Gallus gallus GADD45GIP1 – Large ribosomal subunit protein mL64

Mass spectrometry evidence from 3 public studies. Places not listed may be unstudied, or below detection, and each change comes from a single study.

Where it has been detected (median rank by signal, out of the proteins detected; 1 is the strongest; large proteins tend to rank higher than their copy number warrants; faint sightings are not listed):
- liver; rank 1500 of 5300 (1 study)
- DT40 cells; rank 2600 of 4100 (1 study)
- brain; rank 4100 of 6300 (1 study)